**Mus musculus Tubulin beta-1 chain (Tubb1) [A2AQ07]**

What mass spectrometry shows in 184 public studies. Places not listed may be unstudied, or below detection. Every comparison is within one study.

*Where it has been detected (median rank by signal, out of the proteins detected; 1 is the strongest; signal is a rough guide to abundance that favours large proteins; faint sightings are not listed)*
* visceral adipose tissue; #78 of 8700 (1 study)
* subcutaneous adipose tissue; #84 of 8700 (1 study)
* colon (Mus musculus with Citrobacter rodentium); #70 of 4700 (1 study)
* hematopoietic progenitor cells; #210 of 6600 (1 study)
* Th2 cells; #340 of 7100 (1 study)
* tendon; #240 of 2300 (1 study)
* late 1-cell embryo; #500 of 5200 (2 studies, 480 to 520)
* late 2-cell embryo; #520 of 5200 (2 studies, 470 to 560)
* nucleus accumbens; #450 of 3400 (2 studies, 430 to 480)
* bone marrow; #540 of 4400 (4 studies, 35 to 1300)
* MII oocytes; #690 of 5200 (2 studies, 560 to 820)
* neuroblastoma tumor; #870 of 8200 (2 studies, 800 to 940)
* spleen; #810 of 6100 (13 studies, middle half 570 to 1100)
* blood serum; #380 of 950 (2 studies, 280 to 480)
* liver-recruited macrophages; #860 of 4600 (1 study)
* blood plasma (Mus musculus with Candida albicans); #280 of 450 (1 study)
* NIH-3T3 cells; #920 of 4900 (3 studies, 360 to 3100)
* circle of Willis; #890 of 4000 (1 study)
* cancer-associated fibroblasts; #1100 of 5500 (1 study)
* blood basophils; #940 of 3700 (1 study)
* rod photoreceptors; #510 of 1100 (1 study)
* Hoxb8-derived neutrophils; #1000 of 3900 (1 study)
* cardiomyocytes; #990 of 3500 (2 studies, 110 to 1900)
* muscle stem cells; #1400 of 6900 (1 study)
* embryonic cerebral cortex; #1300 of 5300 (1 study)
* fetal liver HSPCs; #1000 of 3300 (1 study)
* testis; #1700 of 8400 (3 studies, 170 to 6700)
* frontal cortex; #1200 of 4200 (1 study)
* right atrium; #1400 of 5500 (2 studies, 910 to 2000)
* corpus callosum; #1400 of 5100 (2 studies, 510 to 2300)
* muscle; #1200 of 3500 (1 study)
* activated CD4+ T cells; #1400 of 4600 (2 studies, 1300 to 1600)
* lung; #1600 of 5800 (15 studies, middle half 890 to 2300)
* left atrium; #1600 of 5500 (1 study)
* thoracic aorta; #1500 of 4400 (2 studies, 260 to 2700)
* cardiac endothelial cells; #1000 of 2100 (1 study)
* splenic CD4+ T cells; #950 of 1700 (1 study)
* CD4+ T cells; #2000 of 7100 (3 studies, 150 to 2600)
* heart; #1400 of 3700 (13 studies, middle half 740 to 2400)
* heart left ventricle; #1600 of 4700 (2 studies, 530 to 2700)
* brain; #1800 of 5400 (12 studies, middle half 1300 to 3900)
* calvaria; #1700 of 4600 (1 study)
* aorta; #1600 of 4000 (4 studies, 800 to 2900)
* splenic red pulp macrophages; #2000 of 6400 (1 study)
* right ventricle; #1800 of 4900 (3 studies, 940 to 2800)
* blood plasma; #980 of 1400 (3 studies, 420 to 1500)
* CD8+ T cells; #2400 of 7100 (4 studies, 360 to 4800)
* lineage-negative bone marrow cells; #1800 of 4000 (1 study)
* Purkinje cells; #1500 of 2600 (1 study)
* NCU10K cells; #1700 of 3600 (1 study)
* left ventricle; #2200 of 4900 (4 studies, 1100 to 3800)
* brain endothelial cells; #2100 of 4300 (1 study)
* forearm bone; #2700 of 6400 (1 study)
* bone marrow inflammatory monocytes; #2900 of 6700 (1 study)
* hepatocytes; #2900 of 7100 (2 studies, 2300 to 3600)
* cortical neurons; #2500 of 5200 (2 studies, 2300 to 2700)
* AML cells; #2700 of 5600 (1 study)
* Hoxb8 progenitor cells; #2600 of 4800 (1 study)
* ovary; #3400 of 7900 (1 study)
* femur; #3100 of 6200 (1 study)
* cortical GFP-negative cells; #2400 of 3900 (2 studies, 2100 to 2800)
* liver; #3500 of 6200 (23 studies, middle half 2600 to 4000)
* cytotoxic T cells; #3700 of 6800 (2 studies, 3500 to 3800)
* pelvis; #3600 of 6100 (1 study)
* hippocampal graft (Homo sapiens with Mus musculus); #4100 of 7600 (1 study)
* lung tumor; #3500 of 5500 (1 study)
* cortical neurons (Mus musculus with West Nile virus); #3300 of 4800 (1 study)
* glomeruli; #4800 of 9700 (1 study)
* blood progenitor cells; #4500 of 8300 (1 study)
* embryo head; #4200 of 7400 (1 study)
* kidney; #4100 of 6800 (7 studies, 1800 to 7400)
* thymus; #4500 of 7900 (2 studies, 4000 to 5000)
* podocytes; #4500 of 7400 (1 study)
* primary myoblasts; #4000 of 6000 (1 study)
* blood myeloid cells; #4100 of 6000 (1 study)
* kidney glomerulus; #5000 of 8800 (1 study)
* B16-F10 cells; #4700 of 7400 (1 study)
* thalamus; #5700 of 8800 (1 study)

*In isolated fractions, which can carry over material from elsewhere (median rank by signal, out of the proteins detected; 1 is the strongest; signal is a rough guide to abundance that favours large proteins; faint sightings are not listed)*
* striatum, synaptosomes; #47 of 7800 (1 study)
* brain endothelial cells, extracellular vesicles; #52 of 4900 (1 study)
* mast cell intracellular traps, secretome; #23 of 440 (1 study)
* brain, mitochondria; #83 of 3100 (1 study)
* cultured cancer cell lines, extracellular vesicles; #98 of 1400 (1 study)
* hippocampus, soluble fraction; #170 of 1500 (1 study)
* blood serum, extracellular vesicles (Mus musculus with Leishmania infantum); #77 of 280 (1 study)
* blood plasma, extracellular vesicles; #180 of 1200 (2 studies, 110 to 250)
* RAW264.7 osteoclast-like cells, extracellular vesicles; #150 of 610 (1 study)
* RAW264.7 cells, phagosomes; #340 of 2800 (1 study)
* lung, nuclear extract; #600 of 7400 (1 study)
* striatum, synaptic mitochondria; #280 of 1000 (1 study)
* heart, mitochondria; #410 of 2000 (1 study)
* lung, extracellular vesicles; #650 of 2600 (1 study)
* heart, membranes; #1300 of 4900 (1 study)

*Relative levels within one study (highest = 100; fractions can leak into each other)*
* lung 100, spleen 9
* 4-cell embryo 100, late 2-cell embryo 83, late 1-cell embryo 79, morula 74, down to blastocyst 38
* spleen 100, bone marrow 66, lung 38, heart 9, down to subcutaneous white adipose tissue 6
* fractions of neural stem cells: cytosol 100, whole 64, nucleus 30
* fractions of 4T1 cells: small extracellular vesicles 100, blebbisomes 31, large extracellular vesicles 28, 2800 g pellet 21, down to motile vesicles 15

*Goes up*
* high-fat diet vs regular chow diet, 6 months [aorta of Ldlr-deficient mice]: 3.2× (n=4)
* Ant2 knockout vs wild type [CD8 T cells from spleen of mice]: quantified only in Ant2 knockout (n=5)
* oxaliplatin (50 uM, 48 h) vs vehicle [cultured dorsal root ganglion explants of adult wild-type mice]: 1.6× (n=4)
* day 4 neutrophils vs day 0 progenitors, control cells [neutrophils differentiated from mouse Hoxb8 cells for 4 days vs mouse Hoxb8 cell-derived progenitors, before differentiation]: 3.2× (n=3)
* Ba-EVs (periodontitis model) vs control EVs [extracellular vesicles from mouse macrophage cultures]: 1.6× (n=3)
* valinomycin vs vehicle [mouse NIH-3T3 fibroblasts]: 2.2× (n=3)
* postnatal day 15 vs day 10 [oocytes isolated from mouse ovaries]: 1.7× (n=6)
* 4 weeks vs 1 week of age [spleen of C57BL/6J mice]: 2.1× (n=10)

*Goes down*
* activated vs naive [primary B cells from mouse lymph nodes]: 6× (n=3)
* LPS and IL-4 (24 h) vs naive [CD19+ B cells sorted from lymph nodes of adult C57BL/6 mice]: 2.4× (n=3)
* anti-IgM (40 h) vs naive [B cells purified from lymph nodes of adult C57BL/6 mice]: 6.4× (n=3)
* anti-IgM + anti-CD40 + IL-4 (40 h) vs naive [B cells purified from lymph nodes of adult C57BL/6 mice]: 7.1× (n=3)
* CD3/CD28 activation for 24 h vs non-stimulated, empty vector [primary CD4+ T cells from mice transduced with an empty vector]: 1.5× (n=4)
* CD3/CD28 activation for 48 h vs non-stimulated, empty vector [primary CD4+ T cells from mice transduced with an empty vector]: 1.7× (n=4)
* heterozygous Chchd10 mutant knock-in vs wild type [heart tissue of mice]: 1.4× (n=4)
* Rbm20 P635L knock-in vs wild type [NP-40 soluble fraction of left ventricles of 14-17 week old mice]: 1.8× (n=6)
* Coxiella burnetii infection vs uninfected [extracellular vesicles from J774 mouse macrophage cultures]: 2.2×
* sepsis-associated acute kidney injury vs sepsis without kidney injury, both 24 h after LPS [kidney of adult male C57BL/6 mice]: 3.8× (n=6)
* NPLC0393 vs no NPLC0393, both with CCl4 [liver of male C57BL/6 mice]: 1.3× (n=3)
* hepatocyte Tsc1 knockout vs wild type [livers of adult female mice after 24 h fasting]: 1.4× (n=4)
* hepatocyte Tsc1 knockout with RagA GTP vs wild type [livers of adult female mice after 24 h fasting]: 1.9× (n=4)
* bleomycin-induced fibrosis at day 28 vs healthy day 0 [lung tissue of mice]: 2.3× (n=4)
* bleomycin (21 days) vs PBS, in wild type [lung of adult C57BL/6J mice]: 1.3× (n=3)
* Ndufs4 knockout vs non-targeting control [allograft tumors of mouse melanoma cells grown in C57BL/6 mice]: 1.8× (n=4)
* NHWD870 (4 mg/kg, 3 weeks) vs untreated [testis of six-week-old male C57 mice]: 1.4× (n=3)

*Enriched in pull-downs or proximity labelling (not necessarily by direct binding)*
* APEX2 labeling vs APEX2-negative control [streptavidin pull-downs from medial forebrain bundle of adult mice with APEX2 expressed in dopaminergic neurons]: 2.3× (n=4)
* APEX2 labeling vs APEX2-negative control [streptavidin pull-downs from ventral midbrain of adult mice with APEX2 expressed in dopaminergic neurons]: 5.8× (n=4)

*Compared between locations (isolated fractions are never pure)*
* MoVes vs small EVs [extracellular vesicles from mouse 4T1 breast cancer cells]: 5.9× lower (n=3)
* MoVes vs large EVs [extracellular vesicles from mouse 4T1 breast cancer cells]: 2.2× lower (n=3)
* lung vs kidney [Mus musculus]: quantified only in lung (n=3)
* lung vs liver, ZT7 [Mus musculus nuclear extract]: 25× higher (n=3)
* lung vs liver, ZT10 [Mus musculus nuclear extract]: 31× higher (n=3)
* nucleus vs cytosol [mouse neural stem cells]: 3× lower (n=4)
* pDC vs cDC1 [Mus musculus]: 3.9× lower (n=4)
* exosomes vs parental cell lysate [Mus musculus T-cell blasts]: quantified only in CD8 exosomes (n=3)